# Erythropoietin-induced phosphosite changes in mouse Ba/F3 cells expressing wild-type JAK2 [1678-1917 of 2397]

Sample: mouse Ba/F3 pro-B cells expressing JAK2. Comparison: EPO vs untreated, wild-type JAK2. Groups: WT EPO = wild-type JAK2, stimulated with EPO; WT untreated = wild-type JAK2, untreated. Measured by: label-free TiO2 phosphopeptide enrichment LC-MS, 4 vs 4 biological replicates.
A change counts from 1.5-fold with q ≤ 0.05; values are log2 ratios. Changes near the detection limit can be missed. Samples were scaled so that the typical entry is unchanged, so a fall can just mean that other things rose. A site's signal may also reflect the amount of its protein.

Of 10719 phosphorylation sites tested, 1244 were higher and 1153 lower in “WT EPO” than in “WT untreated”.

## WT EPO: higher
* Nup98 S1040 – Nuclear pore complex protein Nup98-Nup96 [Q6PFD9]	+1.1
* Srrm2 T1812 – Serine/arginine repetitive matrix protein 2 [Q8BTI8]	+1.1
* Cep131 S47 – Centrosomal protein of 131 kDa [Q62036]	+1.1
* Top2a S1211 – DNA topoisomerase 2-alpha [Q01320]	+1.1
* Dnajc2 S47 – DnaJ homolog subfamily C member 2 [P54103]	+1.1
* Rai1 T1329 – Retinoic acid-induced protein 1 [Q61818]	+1.1
* Ccdc6 S237 – Coiled-coil domain-containing protein 6 [D3YZP9]	+1.1
* Trim24 S812 – Transcription intermediary factor 1-alpha [Q64127]	+1.1
* Eif3f S262 – Eukaryotic translation initiation factor 3 subunit F [Q9DCH4]	+1.1
* Ampd2 S45 – AMP deaminase 2 [Q9DBT5]	+1.1
* Prag1 S687 – Inactive tyrosine-protein kinase PRAG1 [Q571I4]	+1.1
* Ybx3 S328 – Y-box-binding protein 3 [Q9JKB3]	+1.1
* Rcsd1 S108 – CapZ-interacting protein [Q3UZA1]	+1.1
* Rbm7 S125 – RNA-binding protein 7 [Q9CQT2]	+1.1
* Ccar2 S222 – Cell cycle and apoptosis regulator protein 2 [Q8VDP4]	+1.1
* Zc3hc1 S394 – Zinc finger C3HC-type protein 1 [Q80YV2]	+1.0
* Nkapd1 S184 – NKAP domain containing 1 [E9PUQ3]	+1.0
* Ptpn12 S734 – Tyrosine-protein phosphatase non-receptor type 12 [P35831]	+1.0
* Cep170b S419 – Centrosomal protein of 170 kDa protein B [Q80U49]	+1.0
* Usp10 S541 – Ubiquitin carboxyl-terminal hydrolase 10 [P52479]	+1.0
* Chtf18 S156 – Chromosome transmission fidelity protein 18 homolog [Q8BIW9]	+1.0
* Rpl8 S14 – Large ribosomal subunit protein uL2 [P62918]	+1.0
* Clic4 S236 – Chloride intracellular channel protein 4 [Q9QYB1]	+1.0
* Xpc S876 – DNA repair protein complementing XP-C cells homolog [P51612]	+1.0
* Numa1 S1874 – Nuclear mitotic apparatus protein 1 [E9Q7G0]	+1.0
* Bltp1 S3619 – Bridge-like lipid transfer protein family member 1 [A2AAE1]	+1.0
* Gatad2b S339 – Transcriptional repressor p66-beta [Q8VHR5]	+1.0
* Smarcc1 S356 – SWI/SNF complex subunit SMARCC1 [P97496]	+1.0
* Spen S749 – Msx2-interacting protein [Q62504]	+1.0
* Sfr1 S143 – Swi5-dependent recombination DNA repair protein 1 homolog [Q8BP27]	+1.0
* Dnah8 Y248 – Dynein axonemal heavy chain 8 [Q91XQ0]	+1.0
* Zfyve16 S927 – Zinc finger FYVE domain-containing protein 16 [Q80U44]	+1.0
* Rrp9 S51 – U3 small nucleolar RNA-interacting protein 2 [Q91WM3]	+1.0
* H1-1 T13 and/or T15 – Histone H1.1 [P43275]	+1.0
* Slx9 S38 – Ribosome biogenesis protein SLX9 homolog [P58468]	+1.0
* Hdgfl2 S659 – Hepatoma-derived growth factor-related protein 2 [Q3UMU9]	+1.0
* Ccdc6 S233 – Coiled-coil domain-containing protein 6 [D3YZP9]	+1.0
* Lrch4 S517 – Leucine-rich repeat and calponin homology domain-containing protein 4 [Q921G6]	+1.0
* Xpc S875 – DNA repair protein complementing XP-C cells homolog [P51612]	+1.0
* Hsp90aa1 S252 – Heat shock protein HSP 90-alpha [P07901]	+1.0
* Srbd1 S951 – S1 RNA-binding domain-containing protein 1 [Q497V5]	+1.0
* Phf8 S984 – Histone lysine demethylase PHF8 [Q80TJ7]	+1.0
* Rrp9 S53 – U3 small nucleolar RNA-interacting protein 2 [Q91WM3]	+1.0
* Thrap3 S935 – Thyroid hormone receptor-associated protein 3 [Q569Z6]	+1.0
* Pimreg S72 – Protein PIMREG [Q8BFY7]	+1.0
* Znf280c S108 – Zinc finger protein 280C [Q6P3Y5]	+1.0
* Vps13a S845 – Intermembrane lipid transfer protein VPS13A [Q5H8C4]	+1.0
* Larp1 T1048 – La-related protein 1 [Q6ZQ58]	+1.0
* Thrap3 S238 – Thyroid hormone receptor-associated protein 3 [Q569Z6]	+1.0
* Pikfyve S23 – 1-phosphatidylinositol 3-phosphate 5-kinase [Q9Z1T6]	+1.0
* Atrip S14 – ATR-interacting protein [Q8BMG1]	+1.0
* Ahctf1 S1931 – Protein ELYS [Q8CJF7]	+1.0
* Gatad2b S589 – Transcriptional repressor p66-beta [Q8VHR5]	+1.0
* Nup98 T670 – Nuclear pore complex protein Nup98-Nup96 [Q6PFD9]	+1.0
* Rfc1 S244 – Replication factor C subunit 1 [P35601]	+1.0
* Tmem115 T329 – Transmembrane protein 115 [Q9WUH1]	+1.0
* Rbm15 S124 – RNA-binding protein 15 [Q0VBL3]	+1.0
* Slf1 S159 – SMC5-SMC6 complex localization factor protein 1 [Q8R3P9]	+1.0
* Nfkb2 S222 – Nuclear factor NF-kappa-B p100 subunit [Q9WTK5]	+1.0
* Nckap5l S1280 – Nck-associated protein 5-like [Q6GQX2]	+1.0
* Top2a S1239 – DNA topoisomerase 2-alpha [Q01320]	+1.0
* Npm1 S10 – Nucleophosmin [Q61937]	+1.0
* Tax1bp1 S693 – Tax1-binding protein 1 homolog [Q3UKC1]	+1.0
* Hk2 S340 – Hexokinase-2 [O08528]	+1.0
* Map1b S1260 – Microtubule-associated protein 1B [P14873]	+1.0
* Usp35 S929 – Ubiquitin carboxyl-terminal hydrolase [M0QWN7]	+1.0
* Mark2 S476 – Serine/threonine-protein kinase MARK2 [Q05512]	+1.0
* Ikzf2 S375 – Zinc finger protein Helios [P81183]	+1.0
* Rcsd1 S105 – CapZ-interacting protein [Q3UZA1]	+1.0
* Ncf4 S161 – Neutrophil cytosol factor 4 [P97369]	+1.0
* Mybbp1a T14 – Myb-binding protein 1A [Q7TPV4]	+1.0
* Mki67 S561 – Proliferation marker protein Ki-67 [E9PVX6]	+1.0
* Sqstm1 T271 – Sequestosome-1 [Q64337]	+1.0
* Cic S1080 – Protein capicua homolog [Q924A2]	+1.0
* Cep350 S1256 and/or S1259 – Centrosome-associated protein 350 [E9Q309]	+1.0
* Ssrp1 S673 – FACT complex subunit SSRP1 [Q08943]	+1.0
* Bub1b S535 – Mitotic checkpoint serine/threonine-protein kinase BUB1 beta [Q9Z1S0]	+1.0
* Cnnm4 S661 – Metal transporter CNNM4 [Q69ZF7]	+1.0
* Eif1ad S135 – Probable RNA-binding protein EIF1AD [Q3THJ3]	+1.0
* Dennd4a S1586 – DENN domain containing 4A [E9Q8V6]	+1.0
* Arhgap45 S577 – Rho GTPase-activating protein 45 [Q3TBD2]	+1.0
* Wiz S1045 – Protein Wiz [O88286]	+1.0
* Arid1a S1605 – AT-rich interactive domain-containing protein 1A [A2BH40]	+1.0
* Taok3 S442 – Serine/threonine-protein kinase TAO3 [Q8BYC6]	+1.0
* Tcof1 S1077 – Treacle protein [O08784]	+1.0
* Stim1 S257 – Stromal interaction molecule 1 [P70302]	+1.0
* Thoc2 S1219 – THO complex subunit 2 [B1AZI6]	+1.0
* Mki67 S765 – Proliferation marker protein Ki-67 [E9PVX6]	+1.0
* Sf1 S272 – Splicing factor 1 [Q64213]	+1.0
* Hsf1 S314 and/or S326 – Heat shock factor protein 1 [P38532]	+1.0
* Mdc1 S1443 – Mediator of DNA damage checkpoint protein 1 [Q5PSV9]	+1.0
* Tmcc2 S461 – Transmembrane and coiled-coil domains protein 2 [Q80W04]	+1.0
* Rps6kb1 S447 – Ribosomal protein S6 kinase beta-1 [Q8BSK8]	+1.0
* Kmt2c S1303 – Histone-lysine N-methyltransferase 2C [Q8BRH4]	+1.0
* Pbrm1 S505 – Protein polybromo-1 [Q8BSQ9]	+1.0
* Cdkn1a S78 – Cyclin-dependent kinase inhibitor 1 [P39689]	+1.0
* Ddhd2 S582 – Triacylglycerol hydrolase DDHD2 [Q80Y98]	+1.0
* Atxn2l T505 – Ataxin-2-like protein [Q7TQH0]	+1.0
* Rbbp6 S729 and/or S731 – E3 ubiquitin-protein ligase RBBP6 [P97868]	+1.0
* Sf3b1 T244 – Splicing factor 3B subunit 1 [Q99NB9]	+1.0
* Vamp4 S88 – Vesicle-associated membrane protein 4 [O70480]	+1.0
* Fam76b S148 – Protein FAM76B [Q80XP8]	+0.9
* Rps6ka3 S369 – Ribosomal protein S6 kinase alpha-3 [P18654]	+0.9
* Utp18 S118 – U3 small nucleolar RNA-associated protein 18 homolog [Q5SSI6]	+0.9
* Vps13d T1756 and/or S1760 – Vacuolar protein sorting 13D [B1ART1]	+0.9
* Ric1 S1016 – Guanine nucleotide exchange factor subunit RIC1 [Q69ZJ7]	+0.9
* Pts S27 – 6-pyruvoyl tetrahydrobiopterin synthase [Q9R1Z7]	+0.9
* Zzef1 S1538 – Zinc finger ZZ-type and EF-hand domain-containing protein 1 [Q5SSH7]	+0.9
* Etv6 S205 – Transcription factor ETV6 [P97360]	+0.9
* Taf7 S256 – Transcription initiation factor TFIID subunit 7 [Q9R1C0]	+0.9
* Nbeal2 S2727 – Neurobeachin-like protein 2 [Q6ZQA0]	+0.9
* Mki67 S498 – Proliferation marker protein Ki-67 [E9PVX6]	+0.9
* Mki67 S276 – Proliferation marker protein Ki-67 [E9PVX6]	+0.9
* Plekhm1 S433 – Pleckstrin homology domain-containing family M member 1 [Q7TSI1]	+0.9
* Ppp1r13l S102 – RelA-associated inhibitor [Q5I1X5]	+0.9
* Bclaf1 S529 – Bcl-2-associated transcription factor 1 [Q8K019]	+0.9
* Ccar2 S124 – Cell cycle and apoptosis regulator protein 2 [Q8VDP4]	+0.9
* Morc3 S563 – MORC family CW-type zinc finger protein 3 [F7BJB9]	+0.9
* Srrm1 S810 – Serine/arginine repetitive matrix protein 1 [Q52KI8]	+0.9
* Pi4k2a S51 – Phosphatidylinositol 4-kinase type 2-alpha [Q2TBE6]	+0.9

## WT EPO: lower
* Zc3hav1 S273 – Zinc finger CCCH-type antiviral protein 1 [Q3UPF5]	-0.9
* Map3k1 S999 – Mitogen-activated protein kinase kinase kinase 1 [P53349]	-0.9
* Supt6h T1523 – Transcription elongation factor SPT6 [Q62383]	-0.9
* Abcf1 S107 – ATP-binding cassette sub-family F member 1 [Q6P542]	-0.9
* Mis18bp1 T900 – Mis18-binding protein 1 [Q80WQ8]	-0.9
* Zc3h4 S1270 – Zinc finger CCCH domain-containing protein 4 [Q6ZPZ3]	-0.9
* Tsc22d4 T57 – TSC22 domain family protein 4 [Q9EQN3]	-0.9
* Fam117a S326 – Protein FAM117A [Q7TNF9]	-0.9
* Ncor1 S2198 – Nuclear receptor corepressor 1 [Q60974]	-0.9
* Hcls1 S333 – Hematopoietic lineage cell-specific protein [P49710]	-0.9
* Nsdhl S95 – Sterol-4-alpha-carboxylate 3-dehydrogenase, decarboxylating [Q9R1J0]	-0.9
* Cep55 S23 – Centrosomal protein of 55 kDa [Q8BT07]	-0.9
* Hook1 S690 – Protein Hook homolog 1 [Q8BIL5]	-0.9
* Slc12a6 S96 – Solute carrier family 12 member 6 [Q924N4]	-0.9
* Myo18a S1966 and/or S1970 – Unconventional myosin-XVIIIa [Q9JMH9]	-0.9
* Slc43a2 S297 – Large neutral amino acids transporter small subunit 4 [Q8CGA3]	-0.9
* Card9 S451 – Caspase recruitment domain-containing protein 9 [A2AIV8]	-0.9
* Nap1l4 S53 – Nucleosome assembly protein 1-like 4 [Q78ZA7]	-0.9
* Dennd1b S517 – DENN domain-containing protein 1B [Q3U1T9]	-0.9
* Map1s S724 – Microtubule-associated protein 1S [Q8C052]	-0.9
* Acin1 S497 – Apoptotic chromatin condensation inducer in the nucleus [Q9JIX8]	-0.9
* Lig3 S892 – DNA ligase 3 [P97386]	-0.9
* Atp2b1 S1155 and/or T1165 – Plasma membrane calcium-transporting ATPase 1 [G5E829]	-0.9
* Sipa1l1 S1418 – Signal-induced proliferation-associated 1-like protein 1 [Q8C0T5]	-0.9
* P2ry1 S352 – P2Y purinoceptor 1 [P49650]	-0.9
* Zfc3h1 S956 – Zinc finger, C3H1-type containing [B2RT41]	-0.9
* Sap30bp S77 – SAP30-binding protein [Q02614]	-0.9
* Htatsf1 S705 – 17S U2 SnRNP complex component HTATSF1 [Q8BGC0]	-0.9
* Exoc7 S250 – Exocyst complex component 7 [O35250]	-0.9
* Stim1 S575 – Stromal interaction molecule 1 [P70302]	-0.9
* Mettl15 S358 – 12S rRNA N(4)-cytidine methyltransferase METTL15 [Q9DCL4]	-0.9
* Chd9 S1467 and/or S1471 – Chromodomain-helicase-DNA-binding protein 9 [Q8BYH8]	-0.9
* Osbpl8 S331 – Oxysterol-binding protein-related protein 8 [B9EJ86]	-0.9
* G3bp1 S149 – Ras GTPase-activating protein-binding protein 1 [P97855]	-0.9
* Otud4 S554 – OTU domain-containing protein 4 [B2RRE7]	-0.9
* Kmt2c S3514 – Histone-lysine N-methyltransferase 2C [Q8BRH4]	-0.8
* Dock10 S1318 and/or S1322 – Dedicator of cytokinesis protein 10 [Q8BZN6]	-0.8
* Nedd4l S504 – E3 ubiquitin-protein ligase NEDD4-like [Q8CFI0]	-0.8
* Dido1 T1252 – Death-inducer obliterator 1 [Q8C9B9]	-0.8
* Dido1 S1256 – Death-inducer obliterator 1 [Q8C9B9]	-0.8
* Frmd4a S675 – FERM domain-containing protein 4A [Q8BIE6]	-0.8
* Thrap3 S532 – Thyroid hormone receptor-associated protein 3 [Q569Z6]	-0.8
* Plekho2 S403 – Pleckstrin homology domain-containing family O member 2 [Q8K124]	-0.8
* Dmrta1 S468 – Doublesex- and mab-3-related transcription factor A1 [Q8CFG4]	-0.8
* Plekho2 S395 – Pleckstrin homology domain-containing family O member 2 [Q8K124]	-0.8
* Smarcc2 S286 – SWI/SNF complex subunit SMARCC2 [Q6PDG5]	-0.8
* Chd3 S142 – Chromodomain helicase DNA binding protein 3 [B1AR17]	-0.8
* Zeb1 S678 – Zinc finger E-box-binding homeobox 1 [Q64318]	-0.8
* Ddx27 S133 – Probable ATP-dependent RNA helicase DDX27 [Q921N6]	-0.8
* Rtn4 S953 – Reticulon-4 [Q99P72]	-0.8
* Smg9 S2 – Nonsense-mediated mRNA decay factor SMG9 [Q9DB90]	-0.8
* Ripor1 S347 – Rho family-interacting cell polarization regulator 1 [Q68FE6]	-0.8
* Lpin1 S285 – Phosphatidate phosphatase LPIN1 [Q91ZP3]	-0.8
* Tjp2 S811 – Tight junction protein 2 [Q9Z0U1]	-0.8
* Zc3h13 S703 – Zinc finger CCCH domain-containing protein 13 [E9Q784]	-0.8
* Ssh3 S560 and/or S561 – Protein phosphatase Slingshot homolog 3 [Q8K330]	-0.8
* Atxn3 S268 – Ataxin-3 [Q9CVD2]	-0.8
* Spns3 S510 – Protein spinster homolog 3 [Q9D232]	-0.8
* Apbb1ip S507 – Amyloid beta A4 precursor protein-binding family B member 1-interacting protein [Q8R5A3]	-0.8
* Eif3c S166 – Eukaryotic translation initiation factor 3 subunit C [Q8R1B4]	-0.8
* Nopchap1 S177 – NOP protein chaperone 1 [Q9CX66]	-0.8
* Med12 S699 – Mediator of RNA polymerase II transcription subunit 12 [A2AGH6]	-0.8
* Map1s S730 – Microtubule-associated protein 1S [Q8C052]	-0.8
* Vps4a S97 – Vacuolar protein sorting-associated protein 4A [Q8VEJ9]	-0.8
* Cotl1 S141 – Coactosin-like protein [Q9CQI6]	-0.8
* Htatsf1 S578 – 17S U2 SnRNP complex component HTATSF1 [Q8BGC0]	-0.8
* Polr2m S362 – DNA-directed RNA polymerase II subunit GRINL1A [Q6P6I6]	-0.8
* Arhgap21 S1427 – Rho GTPase-activating protein 21 [Q6DFV3]	-0.8
* Nfkb1 S447 – Nuclear factor NF-kappa-B p105 subunit [P25799]	-0.8
* Dnmt1 S187 – DNA (cytosine-5)-methyltransferase 1 [P13864]	-0.8
* Gse1 S84 – Genetic suppressor element 1 [Q3U3C9]	-0.8
* Scaf11 S827 – SR-related CTD-associated factor 11 [E9PZM7]	-0.8
* Tut7 S884 – Terminal uridylyltransferase 7 [Q5BLK4]	-0.8
* Ncor1 S1993 – Nuclear receptor corepressor 1 [Q60974]	-0.8
* Arhgap6 S675 – Rho GTPase-activating protein 6 [O54834]	-0.8
* Ncor1 S1774 – Nuclear receptor corepressor 1 [Q60974]	-0.8
* Srsf5 S245 – Serine/arginine-rich splicing factor 5 [O35326]	-0.8
* Mief1 S55 – Mitochondrial dynamics protein MID51 [Q8BGV8]	-0.8
* Chd4 S1524 – Chromodomain-helicase-DNA-binding protein 4 [Q6PDQ2]	-0.8
* Ccdc88b S1375 – Coiled-coil domain-containing protein 88B [Q4QRL3]	-0.8
* Cic S1807 – Protein capicua homolog [Q924A2]	-0.8
* Dock10 S1289 – Dedicator of cytokinesis protein 10 [Q8BZN6]	-0.8
* E2f8 S416 – Transcription factor E2F8 [Q58FA4]	-0.8
* Arfgef2 S240 – Brefeldin A-inhibited guanine nucleotide-exchange protein 2 [A2A5R2]	-0.8
* Tacc1 S401 – Transforming acidic coiled-coil-containing protein 1 [Q6Y685]	-0.8
* Cds2 S32 – Phosphatidate cytidylyltransferase 2 [Q99L43]	-0.8
* Rbm26 S127 – RNA-binding protein 26 [Q6NZN0]	-0.8
* Atrx S1512 – Transcriptional regulator ATRX [Q61687]	-0.8
* Mki67 S1895 and/or T1896 – Proliferation marker protein Ki-67 [E9PVX6]	-0.8
* Rsf1 S1359 and/or S1375 [E9Q4Y2]	-0.8
* Ddx19b S85 – ATP-dependent RNA helicase DDX19A [Q8R3C7]	-0.8
* Retreg3 T307 – Reticulophagy regulator 3 [Q9CQV4]	-0.8
* Gpalpp1 S104 – GPALPP motifs-containing protein 1 [Q69ZC8]	-0.8
* Fam117a S305 – Protein FAM117A [Q7TNF9]	-0.8
* Mapk8 S377 – Mitogen-activated protein kinase 8 [Q91Y86]	-0.8
* Dennd4b S732 – DENN domain-containing protein 4B [Q3U1Y4]	-0.8
* Zc3h13 S265 – Zinc finger CCCH domain-containing protein 13 [E9Q784]	-0.8
* Rbm12b2 S658 and/or S665 – RNA-binding protein 12B-B [Q66JV4]	-0.8
* Atn1 S731 – Atrophin-1 [O35126]	-0.8
* Lnpk S177 – Endoplasmic reticulum junction formation protein lunapark [Q7TQ95]	-0.8
* Zc3h13 T263 – Zinc finger CCCH domain-containing protein 13 [E9Q784]	-0.8
* Prr12 S1373 – Proline-rich protein 12 [E9PYL2]	-0.8
* Lst1 S64 – Leukocyte-specific transcript 1 protein [O08843]	-0.8
* Tcf20 S588 – Transcription factor 20 [Q9EPQ8]	-0.8
* Lmna S390 – Prelamin-A/C [P48678]	-0.8
* Dnmt3b S114 – DNA (cytosine-5)-methyltransferase 3B [O88509]	-0.8
* Mink1 S729 – Misshapen-like kinase 1 [Q9JM52]	-0.8
* Nin S1189 – Ninein [Q61043]	-0.8
* Zbtb38 S741 – Zinc finger and BTB domain-containing protein 38 [Q3LR78]	-0.8
* Hnrnpa1 S2 – Heterogeneous nuclear ribonucleoprotein A1 [P49312]	-0.8
* Srrt S4 – Serrate RNA effector molecule homolog [Q99MR6]	-0.8
* Mcm2 S139 – DNA replication licensing factor MCM2 [P97310]	-0.8
* Usp4 S680 – Ubiquitin carboxyl-terminal hydrolase 4 [P35123]	-0.8
* Ybx3 S2 – Y-box-binding protein 3 [Q9JKB3]	-0.8
* Rb1 T816 – Retinoblastoma-associated protein [P13405]	-0.8
* Matr3 S630 – Matrin-3 [Q8K310]	-0.8
* Myl12b S20 – Myosin regulatory light chain 12B [Q3THE2]	-0.8
* IntS13 S626 – Integrator complex subunit 13 [Q8QZV7]	-0.8
* Lyn Y397 – Tyrosine-protein kinase Lyn [P25911]	-0.8
* Rictor S1384 and/or S1387 – Rapamycin-insensitive companion of mTOR [Q6QI06]	-0.8